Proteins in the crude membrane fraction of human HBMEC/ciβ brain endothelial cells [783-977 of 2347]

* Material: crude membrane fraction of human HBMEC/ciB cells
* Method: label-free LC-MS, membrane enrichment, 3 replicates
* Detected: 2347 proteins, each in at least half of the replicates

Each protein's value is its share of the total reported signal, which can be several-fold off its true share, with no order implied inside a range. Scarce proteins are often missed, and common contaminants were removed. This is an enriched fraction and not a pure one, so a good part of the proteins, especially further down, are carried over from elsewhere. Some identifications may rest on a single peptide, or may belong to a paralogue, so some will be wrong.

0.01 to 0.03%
{"gene": "AARS1", "accession": "P49588", "protein_name": "Alanine--tRNA ligase, cytoplasmic"}
{"gene": "ACADM", "accession": "P11310", "protein_name": "Medium-chain specific acyl-CoA dehydrogenase, mitochondrial"}
{"gene": "ACOT7", "accession": "O00154", "protein_name": "Cytosolic acyl coenzyme A thioester hydrolase"}
{"gene": "ACP2", "accession": "P11117", "protein_name": "Lysosomal acid phosphatase"}
{"gene": "ADAM10", "accession": "O14672", "protein_name": "Disintegrin and metalloproteinase domain-containing protein 10"}
{"gene": "ADAM15", "accession": "Q13444", "protein_name": "Disintegrin and metalloproteinase domain-containing protein 15"}
{"gene": "AKR1B1", "accession": "P15121", "protein_name": "Aldo-keto reductase family 1 member B1"}
{"gene": "ALDH1B1", "accession": "P30837", "protein_name": "Aldehyde dehydrogenase X, mitochondrial"}
{"gene": "ALDH9A1", "accession": "P49189", "protein_name": "4-trimethylaminobutyraldehyde dehydrogenase"}
{"gene": "ALG5", "accession": "Q9Y673", "protein_name": "Dolichyl-phosphate beta-glucosyltransferase"}
{"gene": "AP1B1", "accession": "Q10567", "protein_name": "AP-1 complex subunit beta-1"}
{"gene": "AP1G1", "accession": "O43747", "protein_name": "AP-1 complex subunit gamma-1"}
{"gene": "AP1M1", "accession": "Q9BXS5", "protein_name": "AP-1 complex subunit mu-1"}
{"gene": "APEX1", "accession": "P27695", "protein_name": "DNA repair nuclease/redox regulator APEX1"}
{"gene": "ARF6", "accession": "P62330", "protein_name": "ADP-ribosylation factor 6"}
{"gene": "ATP1B1", "accession": "P05026", "protein_name": "Sodium/potassium-transporting ATPase subunit beta-1"}
{"gene": "ATP2B4", "accession": "P23634", "protein_name": "Plasma membrane calcium-transporting ATPase 4"}
{"gene": "ATP5PF", "accession": "P18859", "protein_name": "ATP synthase peripheral stalk subunit F6, mitochondrial"}
{"gene": "ATP6AP2", "accession": "A0A1C7CYW4", "protein_name": "Renin receptor"}
{"gene": "ATP6V1C1", "accession": "P21283", "protein_name": "V-type proton ATPase subunit C 1"}
{"gene": "ATP6V1F", "accession": "Q16864", "protein_name": "V-type proton ATPase subunit F"}
{"gene": "ATP6V1H", "accession": "Q9UI12", "protein_name": "V-type proton ATPase subunit H"}
{"gene": "BANF1", "accession": "O75531", "protein_name": "Barrier-to-autointegration factor"}
{"gene": "BCAP29", "accession": "Q9UHQ4", "protein_name": "B-cell receptor-associated protein 29"}
{"gene": "BPNT2", "accession": "Q9NX62", "protein_name": "Golgi-resident adenosine 3',5'-bisphosphate 3'-phosphatase"}
{"gene": "CALD1", "accession": "Q05682", "protein_name": "Caldesmon"}
{"gene": "CAPZA2", "accession": "P47755", "protein_name": "F-actin-capping protein subunit alpha-2"}
{"gene": "CCN2", "accession": "P29279", "protein_name": "CCN family member 2"}
{"gene": "CDC37", "accession": "Q16543", "protein_name": "Hsp90 co-chaperone Cdc37"}
{"gene": "CDK1", "accession": "P06493", "protein_name": "Cyclin-dependent kinase 1"}
{"gene": "CHMP4B", "accession": "Q9H444", "protein_name": "Charged multivesicular body protein 4b"}
{"gene": "CISD1", "accession": "Q9NZ45", "protein_name": "CDGSH iron-sulfur domain-containing protein 1"}
{"gene": "CISD2", "accession": "Q8N5K1", "protein_name": "CDGSH iron-sulfur domain-containing protein 2"}
{"gene": "CLPB", "accession": "Q9H078", "protein_name": "Mitochondrial disaggregase"}
{"gene": "CLPTM1", "accession": "O96005", "protein_name": "Putative lipid scramblase CLPTM1"}
{"gene": "COPE", "accession": "O14579", "protein_name": "Coatomer subunit epsilon"}
{"gene": "COX20", "accession": "Q5RI15", "protein_name": "Cytochrome c oxidase assembly protein COX20, mitochondrial"}
{"gene": "COX6C", "accession": "P09669", "protein_name": "Cytochrome c oxidase subunit 6C"}
{"gene": "CPOX", "accession": "P36551", "protein_name": "Oxygen-dependent coproporphyrinogen-III oxidase, mitochondrial"}
{"gene": "CRAT", "accession": "P43155", "protein_name": "Carnitine O-acetyltransferase"}
{"gene": "CSTB", "accession": "P04080", "protein_name": "Cystatin-B"}
{"gene": "CTSC", "accession": "P53634", "protein_name": "Dipeptidyl peptidase 1"}
{"gene": "CTTN", "accession": "Q14247", "protein_name": "Src substrate cortactin"}
{"gene": "CUTA", "accession": "O60888", "protein_name": "Protein CutA"}
{"gene": "CYC1", "accession": "P08574", "protein_name": "Cytochrome c1, heme protein, mitochondrial"}
{"gene": "CYCS", "accession": "P99999", "protein_name": "Cytochrome c"}
{"gene": "CYP51A1", "accession": "Q16850", "protein_name": "Lanosterol 14-alpha demethylase"}
{"gene": "CYRIB", "accession": "Q9NUQ9", "protein_name": "CYFIP-related Rac1 interactor B"}
{"gene": "CYSTM1", "accession": "Q9H1C7", "protein_name": "Cysteine-rich and transmembrane domain-containing protein 1"}
{"gene": "DDRGK1", "accession": "Q96HY6", "protein_name": "DDRGK domain-containing protein 1"}
{"gene": "DDX1", "accession": "Q92499", "protein_name": "ATP-dependent RNA helicase DDX1"}
{"gene": "DDX5", "accession": "P17844", "protein_name": "Probable ATP-dependent RNA helicase DDX5"}
{"gene": "DNAJC10", "accession": "Q8IXB1", "protein_name": "DnaJ homolog subfamily C member 10"}
{"gene": "DNAJC5", "accession": "Q9H3Z4", "protein_name": "DnaJ homolog subfamily C member 5"}
{"gene": "DNASE2", "accession": "O00115", "protein_name": "Deoxyribonuclease-2-alpha"}
{"gene": "EBP", "accession": "Q15125", "protein_name": "3-beta-hydroxysteroid-Delta(8),Delta(7)-isomerase"}
{"gene": "EEA1", "accession": "Q15075", "protein_name": "Early endosome antigen 1"}
{"gene": "EIF2AK2", "accession": "P19525", "protein_name": "Interferon-induced, double-stranded RNA-activated protein kinase"}
{"gene": "EIF3B", "accession": "P55884", "protein_name": "Eukaryotic translation initiation factor 3 subunit B"}
{"gene": "EIF3F", "accession": "O00303", "protein_name": "Eukaryotic translation initiation factor 3 subunit F"}
{"gene": "EIF4G1", "accession": "Q04637", "protein_name": "Eukaryotic translation initiation factor 4 gamma 1"}
{"gene": "EPHB4", "accession": "P54760", "protein_name": "Ephrin type-B receptor 4"}
{"gene": "ERLIN2", "accession": "O94905", "protein_name": "Erlin-2"}
{"gene": "FIS1", "accession": "Q9Y3D6", "protein_name": "Mitochondrial fission 1 protein"}
{"gene": "FKBP1A", "accession": "P62942", "protein_name": "Peptidyl-prolyl cis-trans isomerase FKBP1A"}
{"gene": "FKBP2", "accession": "P26885", "protein_name": "Peptidyl-prolyl cis-trans isomerase FKBP2"}
{"gene": "FKBP9", "accession": "O95302", "protein_name": "Peptidyl-prolyl cis-trans isomerase FKBP9"}
{"gene": "FNDC3B", "accession": "Q53EP0", "protein_name": "Fibronectin type III domain-containing protein 3B"}
{"gene": "FTL", "accession": "P02792", "protein_name": "Ferritin light chain"}
{"gene": "FXR1", "accession": "P51114", "protein_name": "RNA-binding protein FXR1"}
{"gene": "G3BP1", "accession": "Q13283", "protein_name": "Ras GTPase-activating protein-binding protein 1"}
{"gene": "GALNT2", "accession": "Q10471", "protein_name": "Polypeptide N-acetylgalactosaminyltransferase 2"}
{"gene": "GMPS", "accession": "P49915", "protein_name": "GMP synthase [glutamine-hydrolyzing]"}
{"gene": "GNAQ", "accession": "P50148", "protein_name": "Guanine nucleotide-binding protein G(q) subunit alpha"}
{"gene": "GNB4", "accession": "Q9HAV0", "protein_name": "Guanine nucleotide-binding protein subunit beta-4"}
{"gene": "HADH", "accession": "Q16836", "protein_name": "Hydroxyacyl-coenzyme A dehydrogenase, mitochondrial"}
{"gene": "HIBADH", "accession": "P31937", "protein_name": "3-hydroxyisobutyrate dehydrogenase, mitochondrial"}
{"gene": "HIGD1A", "accession": "Q9Y241", "protein_name": "HIG1 domain family member 1A, mitochondrial"}
{"gene": "HNRNPC", "accession": "P07910", "protein_name": "Heterogeneous nuclear ribonucleoproteins C1/C2"}
{"gene": "HNRNPH1", "accession": "P31943", "protein_name": "Heterogeneous nuclear ribonucleoprotein H"}
{"gene": "HNRNPU", "accession": "Q00839", "protein_name": "Heterogeneous nuclear ribonucleoprotein U"}
{"gene": "HSPH1", "accession": "Q92598", "protein_name": "Heat shock protein 105 kDa"}
{"gene": "IDH3G", "accession": "P51553", "protein_name": "Isocitrate dehydrogenase [NAD] subunit gamma, mitochondrial"}
{"gene": "JAM3", "accession": "Q9BX67", "protein_name": "Junctional adhesion molecule C"}
{"gene": "KRT18", "accession": "P05783", "protein_name": "Keratin, type I cytoskeletal 18"}
{"gene": "LAMTOR5", "accession": "O43504", "protein_name": "Ragulator complex protein LAMTOR5"}
{"gene": "LASP1", "accession": "Q14847", "protein_name": "LIM and SH3 domain protein 1"}
{"gene": "LGALS3", "accession": "P17931", "protein_name": "Galectin-3"}
{"gene": "LRRC8C", "accession": "Q8TDW0", "protein_name": "Volume-regulated anion channel subunit LRRC8C"}
{"gene": "MACF1", "accession": "Q9UPN3", "protein_name": "Microtubule-actin cross-linking factor 1, isoforms 1/2/3/4/5"}
{"gene": "MACROD1", "accession": "Q9BQ69", "protein_name": "ADP-ribose glycohydrolase MACROD1"}
{"gene": "MAPRE1", "accession": "Q15691", "protein_name": "Microtubule-associated protein RP/EB family member 1"}
{"gene": "MARS1", "accession": "P56192", "protein_name": "Methionine--tRNA ligase, cytoplasmic"}
{"gene": "MCCC2", "accession": "Q9HCC0", "protein_name": "Methylcrotonoyl-CoA carboxylase beta chain, mitochondrial"}
{"gene": "MCM3", "accession": "P25205", "protein_name": "DNA replication licensing factor MCM3"}
{"gene": "MICOS13", "accession": "Q5XKP0", "protein_name": "MICOS complex subunit MIC13"}
{"gene": "MIX23", "accession": "Q4VC31", "protein_name": "Protein MIX23"}
{"gene": "MPDU1", "accession": "O75352", "protein_name": "Mannose-P-dolichol utilization defect 1 protein"}
{"gene": "MRPL11", "accession": "Q9Y3B7", "protein_name": "Large ribosomal subunit protein uL11m"}
{"gene": "MRPL19", "accession": "P49406", "protein_name": "Large ribosomal subunit protein bL19m"}
{"gene": "MRPL39", "accession": "Q9NYK5", "protein_name": "Large ribosomal subunit protein mL39"}
{"gene": "MRPL4", "accession": "Q9BYD3", "protein_name": "Large ribosomal subunit protein uL4m"}
{"gene": "MTHFD1L", "accession": "Q6UB35", "protein_name": "Monofunctional C1-tetrahydrofolate synthase, mitochondrial"}
{"gene": "NDUFA10", "accession": "O95299", "protein_name": "NADH dehydrogenase [ubiquinone] 1 alpha subcomplex subunit 10, mitochondrial"}
{"gene": "NDUFAF3", "accession": "Q9BU61", "protein_name": "NADH dehydrogenase [ubiquinone] 1 alpha subcomplex assembly factor 3"}
{"gene": "NDUFS7", "accession": "O75251", "protein_name": "NADH dehydrogenase [ubiquinone] iron-sulfur protein 7, mitochondrial"}
{"gene": "NDUFS8", "accession": "O00217", "protein_name": "NADH dehydrogenase [ubiquinone] iron-sulfur protein 8, mitochondrial"}
{"gene": "NDUFV1", "accession": "P49821", "protein_name": "NADH dehydrogenase [ubiquinone] flavoprotein 1, mitochondrial"}
{"gene": "NDUFV2", "accession": "P19404", "protein_name": "NADH dehydrogenase [ubiquinone] flavoprotein 2, mitochondrial"}
{"gene": "NHERF2", "accession": "Q15599", "protein_name": "Na(+)/H(+) exchange regulatory cofactor NHE-RF2"}
{"gene": "NPTN", "accession": "Q9Y639", "protein_name": "Neuroplastin"}
{"gene": "OXCT1", "accession": "P55809", "protein_name": "Succinyl-CoA:3-ketoacid coenzyme A transferase 1, mitochondrial"}
{"gene": "P4HA1", "accession": "P13674", "protein_name": "Prolyl 4-hydroxylase subunit alpha-1"}
{"gene": "P4HA2", "accession": "O15460", "protein_name": "Prolyl 4-hydroxylase subunit alpha-2"}
{"gene": "PARK7", "accession": "Q99497", "protein_name": "Parkinson disease protein 7"}
{"gene": "PARP1", "accession": "P09874", "protein_name": "Poly [ADP-ribose] polymerase 1"}
{"gene": "PARP14", "accession": "Q460N5", "protein_name": "Protein mono-ADP-ribosyltransferase PARP14"}
{"gene": "PBXIP1", "accession": "Q96AQ6", "protein_name": "Pre-B-cell leukemia transcription factor-interacting protein 1"}
{"gene": "PCBP1", "accession": "Q15365", "protein_name": "Poly(rC)-binding protein 1"}
{"gene": "PCNA", "accession": "P12004", "protein_name": "Proliferating cell nuclear antigen"}
{"gene": "PGAM5", "accession": "Q96HS1", "protein_name": "Serine/threonine-protein phosphatase PGAM5, mitochondrial"}
{"gene": "PI4K2A", "accession": "Q9BTU6", "protein_name": "Phosphatidylinositol 4-kinase type 2-alpha"}
{"gene": "PLIN3", "accession": "O60664", "protein_name": "Perilipin-3"}
{"gene": "PLSCR1", "accession": "O15162", "protein_name": "Phospholipid scramblase 1"}
{"gene": "PLXNB2", "accession": "O15031", "protein_name": "Plexin-B2"}
{"gene": "PMPCB", "accession": "O75439", "protein_name": "Mitochondrial-processing peptidase subunit beta"}
{"gene": "POLDIP2", "accession": "Q9Y2S7", "protein_name": "Polymerase delta-interacting protein 2"}
{"gene": "PROCR", "accession": "Q9UNN8", "protein_name": "Endothelial protein C receptor"}
{"gene": "PSMA3", "accession": "P25788", "protein_name": "Proteasome subunit alpha type-3"}
{"gene": "PSMA4", "accession": "P25789", "protein_name": "Proteasome subunit alpha type-4"}
{"gene": "PSMB2", "accession": "P49721", "protein_name": "Proteasome subunit beta type-2"}
{"gene": "PSMC2", "accession": "P35998", "protein_name": "26S proteasome regulatory subunit 7"}
{"gene": "PSMD13", "accession": "Q9UNM6", "protein_name": "26S proteasome non-ATPase regulatory subunit 13"}
{"gene": "PSMD6", "accession": "Q15008", "protein_name": "26S proteasome non-ATPase regulatory subunit 6"}
{"gene": "PTGES2", "accession": "Q9H7Z7", "protein_name": "Prostaglandin E synthase 2"}
{"gene": "PTPRB", "accession": "P23467", "protein_name": "Receptor-type tyrosine-protein phosphatase beta"}
{"gene": "QARS1", "accession": "P47897", "protein_name": "Glutamine--tRNA ligase"}
{"gene": "RAB13", "accession": "P51153", "protein_name": "Ras-related protein Rab-13"}
{"gene": "RAB1B", "accession": "Q9H0U4", "protein_name": "Ras-related protein Rab-1B"}
{"gene": "RAB5A", "accession": "P20339", "protein_name": "Ras-related protein Rab-5A"}
{"gene": "RANBP1", "accession": "P43487", "protein_name": "Ran-specific GTPase-activating protein"}
{"gene": "RAP1B", "accession": "P61224", "protein_name": "Ras-related protein Rap-1b"}
{"gene": "RARS1", "accession": "P54136", "protein_name": "Arginine--tRNA ligase, cytoplasmic"}
{"gene": "RER1", "accession": "O15258", "protein_name": "Protein RER1"}
{"gene": "RFTN1", "accession": "Q14699", "protein_name": "Raftlin"}
{"gene": "RMDN1", "accession": "Q96DB5", "protein_name": "Regulator of microtubule dynamics protein 1"}
{"gene": "RNH1", "accession": "P13489", "protein_name": "Ribonuclease inhibitor"}
{"gene": "RPL38", "accession": "P63173", "protein_name": "Large ribosomal subunit protein eL38"}
{"gene": "RUVBL2", "accession": "Q9Y230", "protein_name": "RuvB-like 2"}
{"gene": "S100A16", "accession": "Q96FQ6", "protein_name": "Protein S100-A16"}
{"gene": "SCCPDH", "accession": "Q8NBX0", "protein_name": "Saccharopine dehydrogenase-like oxidoreductase"}
{"gene": "SDHB", "accession": "P21912", "protein_name": "Succinate dehydrogenase [ubiquinone] iron-sulfur subunit, mitochondrial"}
{"gene": "SEC62", "accession": "Q99442", "protein_name": "Translocation protein SEC62"}
{"gene": "SERBP1", "accession": "Q8NC51", "protein_name": "SERPINE1 mRNA-binding protein 1"}
{"gene": "SERPINE1", "accession": "P05121", "protein_name": "Plasminogen activator inhibitor 1"}
{"gene": "SFPQ", "accession": "P23246", "protein_name": "Splicing factor, proline- and glutamine-rich"}
{"gene": "SLC12A2", "accession": "P55011", "protein_name": "Solute carrier family 12 member 2"}
{"gene": "SLC25A22", "accession": "Q9H936", "protein_name": "Mitochondrial glutamate carrier 1"}
{"gene": "SLC2A1", "accession": "P11166", "protein_name": "Solute carrier family 2, facilitated glucose transporter member 1"}
{"gene": "SLC2A3", "accession": "P11169", "protein_name": "Solute carrier family 2, facilitated glucose transporter member 3"}
{"gene": "SLC35B2", "accession": "Q8TB61", "protein_name": "Adenosine 3'-phospho 5'-phosphosulfate transporter 1"}
{"gene": "SPNS1", "accession": "Q9H2V7", "protein_name": "Protein spinster homolog 1"}
{"gene": "SPTLC2", "accession": "O15270", "protein_name": "Serine palmitoyltransferase 2"}
{"gene": "SRPRA", "accession": "P08240", "protein_name": "Signal recognition particle receptor subunit alpha"}
{"gene": "SRSF3", "accession": "P84103", "protein_name": "Serine/arginine-rich splicing factor 3"}
{"gene": "STXBP1", "accession": "P61764", "protein_name": "Syntaxin-binding protein 1"}
{"gene": "SYNJ2BP-COX16", "accession": "A0A087WUM0", "protein_name": "SYNJ2BP-COX16 readthrough"}
{"gene": "TAP2", "accession": "Q03519", "protein_name": "Antigen peptide transporter 2"}
{"gene": "TCIRG1", "accession": "Q13488", "protein_name": "V-type proton ATPase 116 kDa subunit a 3"}
{"gene": "TERT", "accession": "O14746", "protein_name": "Telomerase reverse transcriptase"}
{"gene": "TFAM", "accession": "Q00059", "protein_name": "Transcription factor A, mitochondrial"}
{"gene": "TIMM13", "accession": "Q9Y5L4", "protein_name": "Mitochondrial import inner membrane translocase subunit Tim13"}
{"gene": "TM9SF4", "accession": "Q92544", "protein_name": "Transmembrane 9 superfamily member 4"}
{"gene": "TMED9", "accession": "Q9BVK6", "protein_name": "Transmembrane emp24 domain-containing protein 9"}
{"gene": "TMEM126A", "accession": "Q9H061", "protein_name": "Transmembrane protein 126A"}
{"gene": "TMEM165", "accession": "Q9HC07", "protein_name": "Putative divalent cation/proton antiporter TMEM165"}
{"gene": "TMEM30A", "accession": "Q9NV96", "protein_name": "Cell cycle control protein 50A"}
{"gene": "TOMM6", "accession": "Q96B49", "protein_name": "Mitochondrial import receptor subunit TOM6 homolog"}
{"gene": "TOR1A", "accession": "O14656", "protein_name": "Torsin-1A"}
{"gene": "TOR1AIP2", "accession": "Q8NFQ8", "protein_name": "Torsin-1A-interacting protein 2"}
{"gene": "TRIM25", "accession": "Q14258", "protein_name": "E3 ubiquitin/ISG15 ligase TRIM25"}
{"gene": "TRIM28", "accession": "Q13263", "protein_name": "Transcription intermediary factor 1-beta"}
{"gene": "TRMT10C", "accession": "Q7L0Y3", "protein_name": "tRNA methyltransferase 10 homolog C"}
{"gene": "TSN", "accession": "Q15631", "protein_name": "Translin"}
{"gene": "TUBA1A", "accession": "Q71U36", "protein_name": "Tubulin alpha-1A chain"}
{"gene": "TXN2", "accession": "Q99757", "protein_name": "Thioredoxin, mitochondrial"}
{"gene": "UBE2N", "accession": "P61088", "protein_name": "Ubiquitin-conjugating enzyme E2 N"}
{"gene": "UFL1", "accession": "O94874", "protein_name": "E3 UFM1-protein ligase 1"}
{"gene": "UQCRH", "accession": "P07919", "protein_name": "Cytochrome b-c1 complex subunit 6, mitochondrial"}
{"gene": "USP14", "accession": "P54578", "protein_name": "Ubiquitin carboxyl-terminal hydrolase 14"}
{"gene": "VKORC1L1", "accession": "Q8N0U8", "protein_name": "Vitamin K epoxide reductase complex subunit 1-like protein 1"}
{"gene": "VWF", "accession": "P04275", "protein_name": "von Willebrand factor"}
{"gene": "WARS1", "accession": "P23381", "protein_name": "Tryptophan--tRNA ligase, cytoplasmic"}
{"gene": "WDFY1", "accession": "Q8IWB7", "protein_name": "WD repeat and FYVE domain-containing protein 1"}
{"gene": "YWHAH", "accession": "Q04917", "protein_name": "14-3-3 protein eta"}